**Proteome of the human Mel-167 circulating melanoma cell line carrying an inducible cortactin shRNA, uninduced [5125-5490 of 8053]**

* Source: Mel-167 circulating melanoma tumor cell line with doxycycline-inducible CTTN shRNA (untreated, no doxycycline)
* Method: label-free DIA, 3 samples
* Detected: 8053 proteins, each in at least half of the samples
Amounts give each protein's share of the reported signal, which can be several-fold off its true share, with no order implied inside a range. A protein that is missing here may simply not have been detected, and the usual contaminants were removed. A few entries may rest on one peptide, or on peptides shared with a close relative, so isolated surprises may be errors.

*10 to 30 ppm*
Alanyl-tRNA editing protein Aarsd1 (AARSD1) [Q9BTE6]; Protein ABHD13 (ABHD13) [Q7L211]; Acyl-CoA dehydrogenase family member 11 (ACAD11) [Q709F0]; Lysosomal acid phosphatase (ACP2) [P11117]; Activin receptor type-1 (ACVR1) [Q04771]; AF4/FMR2 family member 4 (AFF4) [Q9UHB7]; Allograft inflammatory factor 1-like (AIF1L) [Q9BQI0]; A-kinase anchor protein 6 (AKAP6) [Q13023]; Alpha-1,2-mannosyltransferase ALG9 (ALG9) [Q9H6U8]; Anaphase-promoting complex subunit 5 (ANAPC5) [Q9UJX4]; Ankyrin repeat domain-containing protein 46 (ANKRD46) [Q86W74]; Anthrax toxin receptor 1 (ANTXR1) [Q9H6X2]; AP-5 complex subunit beta-1 (AP5B1) [Q2VPB7]; Apoptotic protease-activating factor 1 (APAF1) [O14727]; Adenomatous polyposis coli protein (APC) [P25054]; Rho guanine nucleotide exchange factor 10 (ARHGEF10) [O15013]; AT-rich interactive domain-containing protein 4A (ARID4A/ARID4B) [P29374]; AT-rich interactive domain-containing protein 4B (ARID4B) [Q4LE39]; ADP-ribosylation factor-like protein 15 (ARL15) [Q9NXU5]; Set1/Ash2 histone methyltransferase complex subunit ASH2 (ASH2L) [Q9UBL3]; ATPase family AAA domain-containing protein 2B (ATAD2B) [Q9ULI0]; Arginyl-tRNA--protein transferase 1 (ATE1) [O95260]; Autophagy-related protein 2 homolog B (ATG2B) [Q96BY7]; Phospholipid-transporting ATPase VB (ATP10B) [O94823]; Phospholipid-transporting ATPase IH (ATP11A) [P98196]; Ataxin-3 (ATXN3) [P54252].
Beta-1,3-galactosyltransferase 6 (B3GALT6) [Q96L58]; Breast cancer anti-estrogen resistance protein 1 (BCAR1) [P56945]; BEN domain-containing protein 3 (BEND3) [Q5T5X7]; Class E basic helix-loop-helix protein 40 (BHLHE40) [O14503]; Biogenesis of lysosome-related organelles complex 1 subunit 1 (BLOC1S1) [P78537]; Breast cancer metastasis-suppressor 1-like protein (BRMS1L) [Q5PSV4]; Bromodomain and WD repeat-containing protein 3 (BRWD3/PHIP/BRWD1) [Q6RI45]; Complement C1q tumor necrosis factor-related protein 6 (C1QTNF6) [Q9BXI9]; Calpain-7 (CAPN7) [Q9Y6W3]; Caspase recruitment domain-containing protein 19 (CARD19) [Q96LW7]; Caskin-2 (CASKIN2) [Q8WXE0]; Caspase-2 (CASP2) [P42575]; Caspase-6 (CASP6) [P55212]; Coiled-coil domain-containing protein 174 (CCDC174) [Q6PII3]; Coiled-coil domain-containing protein 97 (CCDC97) [Q96F63]; Coiled-coil domain-containing protein 9B (CCDC9B) [Q6ZUT6]; Cyclin-Y (CCNY) [Q8ND76]; CCAAT/enhancer-binding protein beta (CEBPB) [P17676]; Centrosomal protein of 85 kDa (CEP85) [Q6P2H3]; Glutathione-specific gamma-glutamylcyclotransferase 2 (CHAC2) [Q8WUX2]; Chromodomain-helicase-DNA-binding protein 8 (CHD8) [Q9HCK8]; Chondroitin sulfate synthase 2 (CHPF) [Q8IZ52]; Protein Churchill (CHURC1) [Q8WUH1]; H(+)/Cl(-) exchange transporter 5 (CLCN5) [P51795]; Protein CLEC16A (CLEC16A) [Q2KHT3]; Claspin (CLSPN) [Q9HAW4].
Metal transporter CNNM3 (CNNM3) [Q8NE01]; CCR4-NOT transcription complex subunit 6-like (CNOT6L/CNOT6) [Q96LI5]; Cordon-bleu protein-like 1 (COBLL1) [Q53SF7]; Collagen alpha-1(IV) chain (COL4A1) [P02462]; COMM domain-containing protein 6 (COMMD6) [Q7Z4G1]; Catechol O-methyltransferase domain-containing protein 1 (COMTD1) [Q86VU5]; Cytoplasmic polyadenylation element-binding protein 4 (CPEB4/CPEB2) [Q17RY0]; Carboxypeptidase Q (CPQ) [Q9Y646]; CREB-regulated transcription coactivator 3 (CRTC3) [Q6UUV7]; CTTNBP2 N-terminal-like protein (CTTNBP2NL) [Q9P2B4]; Cullin-7 (CUL7) [Q14999]; Copper homeostasis protein cutC homolog (CUTC) [Q9NTM9]; CWF19-like protein 2 (CWF19L2) [Q2TBE0]; Disheveled-associated activator of morphogenesis 2 (DAAM2) [Q86T65]; DDB1- and CUL4-associated factor 11 (DCAF11) [Q8TEB1]; Dynactin subunit 6 (DCTN6) [O00399]; DNA damage-binding protein 2 (DDB2) [Q92466]; DENN domain-containing protein 1A (DENND1A) [Q8TEH3]; DENN domain-containing protein 2B (DENND2B) [P78524]; DENN domain-containing protein 4B (DENND4B) [O75064]; Dehydrogenase/reductase SDR family member 1 (DHRS1) [Q96LJ7]; Disco-interacting protein 2 homolog C (DIP2C) [Q9Y2E4]; Distal membrane-arm assembly complex protein 1 (DMAC1) [Q96GE9]; DnaJ homolog subfamily B member 14 (DNAJB14) [Q8TBM8]; DnaJ homolog subfamily B member 2 (DNAJB2) [P25686]; Dolichol kinase (DOLK) [Q9UPQ8].
Dipeptidyl peptidase 8 (DPP8) [Q6V1X1]; Dysbindin (DTNBP1) [Q96EV8]; Cytoplasmic dynein 2 heavy chain 1 (DYNC2H1) [Q8NCM8]; Endothelin-converting enzyme 1 (ECE1) [P42892]; Elongin-A (ELOA) [Q14241]; Mitochondrial enolase superfamily member 1 (ENOSF1) [Q7L5Y1]; Endosome-associated-trafficking regulator 1 (ENTR1) [Q96C92]; Transcription and mRNA export factor ENY2 (ENY2) [Q9NPA8]; Ephrin type-A receptor 2 (EPHA2/EPHB4) [P29317]; ETS domain-containing transcription factor ERF (ERF) [P50548]; Protein EURL homolog (EURL) [Q9NYK6]; Exostosin-2 (EXT2) [Q93063]; 40-kDa huntingtin-associated protein (F8A1) [P23610]; Fanconi anemia core complex-associated protein 100 (FAAP100) [Q0VG06]; Protein FAM117B (FAM117B) [Q6P1L5]; Protein FAM219A (FAM219A) [Q8IW50]; Protein FAM76B (FAM76B) [Q5HYJ3]; Protein FAM83H (FAM83H) [Q6ZRV2]; Fanconi anemia group B protein (FANCB) [Q8NB91]; Tumor necrosis factor receptor superfamily member 6 (FAS) [P25445]; F-box DNA helicase 1 (FBH1) [Q8NFZ0]; F-box only protein 11 (FBXO11) [Q86XK2]; F-box/SPRY domain-containing protein 1 (FBXO45) [P0C2W1]; NADPH:adrenodoxin oxidoreductase, mitochondrial (FDXR) [P22570]; Protein fem-1 homolog A (FEM1A) [Q9BSK4]; Fer-1-like protein 4 (FER1L4) [A9Z1Z3].
FYVE, RhoGEF and PH domain-containing protein 1 (FGD1) [P98174]; Peptidyl-prolyl cis-trans isomerase FKBP8 (FKBP8) [Q14318]; Formin-like protein 3 (FMNL3/FMNL2) [Q8IVF7]; Formin-binding protein 1-like (FNBP1L) [Q5T0N5]; Forkhead box protein O1 (FOXO1) [Q12778]; FAD-dependent oxidoreductase domain-containing protein 2 (FOXRED2) [Q8IWF2]; FERM domain-containing protein 4A (FRMD4A) [Q9P2Q2]; FERM domain-containing protein 4B (FRMD4B) [Q9Y2L6]; Frizzled-1 (FZD1) [Q9UP38]; Glucose-6-phosphatase 3 (G6PC3) [Q9BUM1]; GRB2-associated and regulator of MAPK protein 1 (GAREM1) [Q9H706]; Granule associated Rac and RHOG effector protein 1 (GARRE1) [O15063]; Glycine amidinotransferase, mitochondrial (GATM) [P50440]; Non-lysosomal glucosylceramidase (GBA2) [Q9HCG7]; Intron Large complex component GCFC2 (GCFC2) [P16383]; Glycine cleavage system H protein, mitochondrial (GCSH) [P23434]; Glutaredoxin-related protein 5, mitochondrial (GLRX5) [Q86SX6]; Geminin (GMNN) [O75496]; Golgin subfamily A member 7B (GOLGA7B) [Q2TAP0]; GON-4-like protein (GON4L) [Q3T8J9]; G patch domain-containing protein 1 (GPATCH1) [Q9BRR8]; G patch domain-containing protein 8 (GPATCH8) [Q9UKJ3]; Protein GPR108 (GPR108) [Q9NPR9]; Integral membrane protein GPR137B (GPR137B) [O60478]; G protein pathway suppressor 2 (GPS2) [Q13227]; Protein Aster-A (GRAMD1A) [Q96CP6].
Beta-adrenergic receptor kinase 1 (GRK2) [P25098]; Genetic suppressor element 1 (GSE1) [Q14687]; G2 and S phase-expressed protein 1 (GTSE1) [Q9NYZ3]; Histone H1.2 (H1-2) [P16403]; Protein HEG homolog 1 (HEG1) [Q9ULI3]; Probable helicase with zinc finger domain (HELZ) [P42694]; Adenosine 5'-monophosphoramidase HINT2 (HINT2) [Q9BX68]; Biotin--protein ligase (HLCS) [P50747]; SWI/SNF-related matrix-associated actin-dependent regulator of chromatin subfamily E member 1-related (HMG20B) [Q9P0W2]; 4-hydroxyphenylpyruvate dioxygenase-like protein (HPDL) [Q96IR7]; Estradiol 17-beta-dehydrogenase 11 (HSD17B11) [Q8NBQ5]; Heat shock protein beta-8 (HSPB8) [Q9UJY1]; Interferon-induced transmembrane protein 2 (IFITM2) [Q01629]; Intraflagellar transport protein 70A (IFT70A) [Q86WT1]; NF-kappa-B essential modulator (IKBKG) [Q9Y6K9]; Inositol polyphosphate 5-phosphatase K (INPP5K) [Q9BT40]; Inositol 1,4,5-trisphosphate-gated calcium channel ITPR1 (ITPR1) [Q14643]; Jupiter microtubule associated homolog 1 (JPT1) [Q9UK76]; Histone acetyltransferase KAT2B (KAT2B) [Q92831]; Histone acetyltransferase KAT7 (KAT7) [O95251]; Katanin p80 WD40 repeat-containing subunit B1 (KATNB1) [Q9BVA0]; Kelch repeat and BTB domain-containing protein 2 (KBTBD2) [Q8IY47]; Lysine-specific demethylase 4A (KDM4A) [O75164]; Kelch-like ECH-associated protein 1 (KEAP1) [Q14145]; Kinesin light chain 4 (KLC4) [Q9NSK0]; Outer kinetochore KNL1 complex subunit KNL1 (KNL1) [Q8NG31].
Lethal(3)malignant brain tumor-like protein 2 (L3MBTL2) [Q969R5]; Ragulator complex protein LAMTOR3 (LAMTOR3) [Q9UHA4]; La-related protein 1B (LARP1B/LARP1) [Q659C4]; Serine/threonine-protein kinase LATS1 (LATS1) [O95835]; Galectin-8 (LGALS8) [O00214]; Protein lin-9 homolog (LIN9) [Q5TKA1]; Melanoma-associated antigen 3 (MAGEA3) [P43357]; Mucosa-associated lymphoid tissue lymphoma translocation protein 1 (MALT1) [Q9UDY8]; Beta-mannosidase (MANBA) [O00462]; Dual specificity mitogen-activated protein kinase kinase 1 (MAP2K1) [Q02750]; Mitogen-activated protein kinase kinase kinase 1 (MAP3K1) [Q13233]; Mitogen-activated protein kinase-binding protein 1 (MAPKBP1) [O60336]; Serine/threonine-protein kinase MARK2 (MARK2) [Q7KZI7]; MAP/microtubule affinity-regulating kinase 3 (MARK3/MARK2/MARK4/…) [P27448]; Methionine--tRNA ligase, mitochondrial (MARS2) [Q96GW9]; Mediator of RNA polymerase II transcription subunit 19 (MED19) [A0JLT2]; RNA N(6)-adenosine-methyltransferase METTL16 (METTL16) [Q86W50]; Microfibrillar-associated protein 1 (MFAP1) [P55081]; Major facilitator superfamily domain-containing protein 6 (MFSD6) [Q6ZSS7]; Calcium uptake protein 2, mitochondrial (MICU2) [Q8IYU8]; Misshapen-like kinase 1 (MINK1) [Q8N4C8]; Protein MIS12 homolog (MIS12) [Q9H081]; ATPase MORC2 (MORC2) [Q9Y6X9]; Myelin protein zero-like protein 1 (MPZL1) [O95297]; MORF4 family-associated protein 1 (MRFAP1) [Q9Y605]; MRG/MORF4L-binding protein (MRGBP) [Q9NV56].
Large ribosomal subunit protein mL40 (MRPL40) [Q9NQ50]; Small ribosomal subunit protein uS17m (MRPS17) [Q9Y2R5]; Myocardin-related transcription factor A (MRTFA) [Q969V6]; Mitochondrial amidoxime reducing component 2 (MTARC2) [Q969Z3]; Mitochondrial fission regulator 1-like (MTFR1L) [Q9H019]; Translation initiation factor IF-3, mitochondrial (MTIF3) [Q9H2K0]; Myotubularin-related protein 10 (MTMR10) [Q9NXD2]; Myotubularin-related protein 12 (MTMR12) [Q9C0I1]; Mitochondrial nucleoid-associated protein 1 (MTNAP1) [Q9BSJ5]; Protein MTSS 2 (MTSS2) [Q765P7]; Multivesicular body subunit 12A (MVB12A) [Q96EY5]; Interferon-induced GTP-binding protein Mx1 (MX1) [P20591]; Glutamine-dependent NAD(+) synthetase (NADSYN1) [Q6IA69]; Neuron navigator 2 (NAV2) [Q8IVL1]; Nuclear receptor coactivator 3 (NCOA3) [Q9Y6Q9]; NEDD4 family-interacting protein 1 (NDFIP1) [Q9BT67]; Necdin (NDN) [Q99608]; NADH dehydrogenase [ubiquinone] 1 alpha subcomplex subunit 12 (NDUFA12) [Q9UI09]; Acyl carrier protein, mitochondrial (NDUFAB1) [O14561]; Nuclear factor related to kappa-B-binding protein (NFRKB) [Q6P4R8]; NF-kappa-B inhibitor-interacting Ras-like protein 2 (NKIRAS2) [Q9NYR9]; NK-tumor recognition protein (NKTR) [P30414]; Nucleoside diphosphate kinase homolog 7 (NME7) [Q9Y5B8]; Histone-lysine N-methyltransferase, H3 lysine-36 specific (NSD1) [Q96L73]; Nuclear speckle splicing regulatory protein 1 (NSRP1) [Q9H0G5]; tRNA (cytosine(34)-C(5))-methyltransferase, mitochondrial (NSUN3) [Q9H649].
8-oxo-dGDP phosphatase NUDT18 (NUDT18) [Q6ZVK8]; Uridine diphosphate glucose pyrophosphatase NUDT22 (NUDT22) [Q9BRQ3]; Kinetochore protein Nuf2 (NUF2) [Q9BZD4]; Protein numb homolog (NUMB) [P49757]; Nucleoporin Nup37 (NUP37) [Q8NFH4]; Nucleoporin NUP42 (NUP42) [O15504]; Oxysterol-binding protein-related protein 1 (OSBPL1A) [Q9BXW6]; Protein OSCP1 (OSCP1) [Q8WVF1]; Phosphofurin acidic cluster sorting protein 1 (PACS1) [Q6VY07]; Pantothenate kinase 3 (PANK3) [Q9H999]; Protein mono-ADP-ribosyltransferase PARP16 (PARP16) [Q8N5Y8]; Probable proline--tRNA ligase, mitochondrial (PARS2) [Q7L3T8]; cGMP-inhibited 3',5'-cyclic phosphodiesterase 3A (PDE3A) [Q14432]; Peroxisomal biogenesis factor 19 (PEX19) [P40855]; CDP-diacylglycerol--glycerol-3-phosphate 3-phosphatidyltransferase, mitochondrial (PGS1) [Q32NB8]; PHD finger protein 1 (PHF1) [O43189]; PHD finger-like domain-containing protein 5A (PHF5A) [Q7RTV0]; Phosphorylase b kinase regulatory subunit beta (PHKB) [Q93100]; Phytanoyl-CoA dioxygenase, peroxisomal (PHYH) [O14832]; Phosphatidylinositol 4-kinase type 2-beta (PI4K2B) [Q8TCG2]; E3 SUMO-protein ligase PIAS2 (PIAS2) [O75928]; Piezo-type mechanosensitive ion channel component 2 (PIEZO2) [Q9H5I5]; Type 1 phosphatidylinositol 4,5-bisphosphate 4-phosphatase (PIP4P1) [Q86T03]; Cytoplasmic phosphatidylinositol transfer protein 1 (PITPNC1) [Q9UKF7]; Pyruvate kinase PKLR (PKLR) [P30613]; Phospholipase D1 (PLD1) [Q13393].
Pleckstrin homology domain-containing family M member 2 (PLEKHM2) [Q8IWE5]; Phospholipid phosphatase 1 (PLPP1) [O14494]; Plastin-1 (PLS1) [Q14651]; Xaa-Arg dipeptidase (PM20D2) [Q8IYS1]; DNA polymerase subunit gamma-2 (POLG2) [Q9UHN1]; DNA-directed RNA polymerase III subunit RPC6 (POLR3F) [Q9H1D9]; Protein O-mannosyl-transferase 1 (POMT1) [Q9Y6A1]; Liprin-alpha-3 (PPFIA3) [O75145]; Periphilin-1 (PPHLN1) [Q8NEY8]; Neurabin-1 (PPP1R9A) [Q9ULJ8]; Proline-rich protein PRCC (PRCC) [Q92733]; 5'-AMP-activated protein kinase subunit beta-1 (PRKAB1) [Q9Y478]; 5'-AMP-activated protein kinase subunit beta-2 (PRKAB2) [O43741]; Proline and serine-rich protein 1 (PROSER1) [Q86XN7]; Pre-mRNA-splicing factor 18 (PRPF18) [Q99633]; Proline-rich protein 12 (PRR12) [Q9ULL5]; Proline-rich protein 27 (PRR27) [Q6MZM9]; Serine protease 23 (PRSS23) [O95084]; Prostamide/prostaglandin F synthase (PRXL2B) [Q8TBF2]; Presenilin-2 (PSEN2) [P49810]; Phosphatidylserine synthase 2 (PTDSS2) [Q9BVG9]; Prostaglandin G/H synthase 2 (PTGS2) [P35354]; Protein tyrosine phosphatase type IVA 2 (PTP4A2/PTP4A1) [Q12974]; Receptor-type tyrosine-protein phosphatase zeta (PTPRZ1) [P23471]; Peptidyl-tRNA hydrolase 2, mitochondrial (PTRH2) [Q9Y3E5]; PX domain-containing protein kinase-like protein (PXK) [Q7Z7A4].
Pyridine nucleotide-disulfide oxidoreductase domain-containing protein 2 (PYROXD2) [Q8N2H3]; Sulfhydryl oxidase 1 (QSOX1) [O00391]; R3H domain-containing protein 4 (R3HDM4) [Q96D70]; Ras-related protein Rab-12 (RAB12) [Q6IQ22]; Ras-related protein Rab-9B (RAB9B) [Q9NP90]; Ral GTPase-activating protein subunit alpha-2 (RALGAPA2) [Q2PPJ7]; Ras-specific guanine nucleotide-releasing factor RalGPS2 (RALGPS2) [Q86X27]; Ran-binding protein 6 (RANBP6) [O60518]; Ras GTPase-activating protein 3 (RASA3) [Q14644]; Ras association domain-containing protein 8 (RASSF8) [Q8NHQ8]; Retinoblastoma-like protein 2 (RBL2) [Q08999]; RNA-binding protein 42 (RBM42) [Q9BTD8]; ATP-dependent DNA helicase Q5 (RECQL5) [O94762]; Rhomboid domain-containing protein 3 (RHBDD3) [Q9Y3P4]; Rho-related BTB domain-containing protein 3 (RHOBTB3) [O94955]; Serine/threonine-protein kinase RIO3 (RIOK3) [O14730]; Regulator of MON1-CCZ1 complex (RMC1) [Q96DM3]; Rho-related GTP-binding protein RhoE (RND3) [P61587]; E3 ubiquitin-protein ligase RNF13 (RNF13) [O43567]; E3 ubiquitin-protein ligase RNF130 (RNF130) [Q86XS8]; Protein XRP2 (RP2) [O75695]; Ribose-5-phosphate isomerase (RPIA) [P49247]; Ribosomal protein S6 kinase alpha-1 (RPS6KA1) [Q15418]; Ribosomal protein S6 kinase alpha-4 (RPS6KA4) [O75676]; RING finger and SPRY domain-containing protein 1 (RSPRY1) [Q96DX4]; Protein S100-A3 (S100A3) [P33764].
Septin-10 (SEPTIN10) [Q9P0V9]; Serine incorporator 3 (SERINC3) [Q13530]; Vesicle transport protein SFT2C (SFT2D3) [Q587I9]; Sphingosine-1-phosphate lyase 1 (SGPL1) [O95470]; SIN3-HDAC complex-associated factor (SINHCAF) [Q9NP50]; Tyrosine-protein phosphatase non-receptor type substrate 1 (SIRPA) [P78324]; Solute carrier family 25 member 44 (SLC25A44) [Q96H78]; Proton myo-inositol cotransporter (SLC2A13) [Q96QE2]; Proton-coupled zinc antiporter SLC30A5 (SLC30A5) [Q8TAD4]; GDP-fucose transporter 1 (SLC35C1) [Q96A29]; Zinc transporter ZIP6 (SLC39A6) [Q13433]; Kanadaptin (SLC4A1AP) [Q9BWU0]; Beta-synuclein (SNCB) [Q16143]; Small nuclear ribonucleoprotein F (SNRPF) [P62306]; Sorting nexin-13 (SNX13) [Q9Y5W8]; Sorting nexin-27 (SNX27) [Q96L92]; Sorting nexin-33 (SNX33) [Q8WV41]; Sortilin-related receptor (SORL1) [Q92673]; Son of sevenless homolog 1 (SOS1) [Q07889]; Transcription factor SOX-6 (SOX6) [P35712]; Spermatogenesis-associated protein 20 (SPATA20) [Q8TB22]; Cytospin-B (SPECC1) [Q5M775]; Sterol regulatory element-binding protein 2 (SREBF2) [Q12772]; Serine/arginine-rich splicing factor 11 (SRSF11) [Q05519]; Sulfiredoxin-1 (SRXN1) [Q9BYN0]; Synaptojanin-2 (SYNJ2) [O15056].
Synaptotagmin-11 (SYT11) [Q9BT88]; Transcriptional adapter 1 (TADA1) [Q96BN2]; Transcriptional adapter 2-beta (TADA2B) [Q86TJ2]; Transport and Golgi organization protein 6 homolog (TANGO6) [Q9C0B7]; Antigen peptide transporter 2 (TAP2) [Q03519]; Protein TASOR 2 (TASOR2) [Q5VWN6]; Telomeric repeat-binding factor 2 (TERF2) [Q15554]; Dual specificity testis-specific protein kinase 2 (TESK2) [Q96S53]; THO complex subunit 1 (THOC1) [Q96FV9]; Thiamine-triphosphatase (THTPA) [Q9BU02]; Tight junction-associated protein 1 (TJAP1) [Q5JTD0]; Transmembrane protein 106B (TMEM106B) [Q9NUM4]; Transmembrane protein 181 (TMEM181) [Q9P2C4]; Mechanosensitive cation channel TMEM63B (TMEM63B) [Q5T3F8]; TNFAIP3-interacting protein 1 (TNIP1) [Q15025]; E3 ubiquitin-protein ligase TRAF7 (TRAF7) [Q6Q0C0]; E3 ubiquitin-protein ligase TRIM21 (TRIM21) [P19474]; Short transient receptor potential channel 4-associated protein (TRPC4AP) [Q8TEL6]; Hamartin (TSC1) [Q92574]; TSC22 domain family protein 3 (TSC22D3) [Q99576]; TSC22 domain family protein 4 (TSC22D4) [Q9Y3Q8]; Transcription termination factor 1 (TTF1) [Q15361]; Thioredoxin domain-containing protein 11 (TXNDC11) [Q6PKC3]; Thioredoxin domain-containing protein 12 (TXNDC12) [O95881]; Ubiquitin-like protein 3 (UBL3) [O95164]; Protein unc-13 homolog B (UNC13B) [O14795].
Uracil-DNA glycosylase (UNG) [P13051]; Uracil phosphoribosyltransferase homolog (UPRT) [Q96BW1]; Ubiquinol-cytochrome c reductase complex assembly factor 4 (UQCC4) [Q4G0I0]; Ubiquitin carboxyl-terminal hydrolase 36 (USP36) [Q9P275]; UDP-glucuronic acid decarboxylase 1 (UXS1) [Q8NBZ7]; Guanine nucleotide exchange factor VAV2 (VAV2) [P52735]; Actin nucleation-promoting factor WASL (WASL) [O00401]; WD repeat and coiled-coil-containing protein (WDCP) [Q9H6R7]; WD repeat domain phosphoinositide-interacting protein 3 (WDR45B) [Q5MNZ6]; Bifunctional 3'-5' exonuclease/ATP-dependent helicase WRN (WRN) [Q14191]; Ubiquitin thioesterase OTU1 (YOD1) [Q5VVQ6]; Zinc finger and BTB domain-containing protein 21 (ZBTB21) [Q9ULJ3]; Zinc finger and BTB domain-containing protein 40 (ZBTB40) [Q9NUA8]; Zinc finger and BTB domain-containing protein 9 (ZBTB9) [Q96C00]; Probable ribonuclease ZC3H12C (ZC3H12C) [Q9C0D7]; Zinc finger CCCH domain-containing protein 8 (ZC3H8) [Q8N5P1]; Zinc finger CCHC domain-containing protein 9 (ZCCHC9) [Q8N567]; Palmitoyltransferase ZDHHC6 (ZDHHC6) [Q9H6R6]; Zinc finger FYVE domain-containing protein 1 (ZFYVE1) [Q9HBF4]; Zinc finger protein with KRAB and SCAN domains 1 (ZKSCAN1) [P17029]; Zinc finger protein with KRAB and SCAN domains 8 (ZKSCAN8) [Q15776]; Zinc finger protein 24 (ZNF24) [P17028]; Zinc finger protein 318 (ZNF318) [Q5VUA4]; Zinc finger protein 384 (ZNF384) [Q8TF68]; Zinc finger protein 512B (ZNF512B) [Q96KM6]; Zinc finger protein 579 (ZNF579) [Q8NAF0].
Zinc-regulated GTPase metalloprotein activator 1B (ZNG1B) [Q8IUF1]; E3 ubiquitin-protein ligase ZNRF2 (ZNRF2) [Q8NHG8].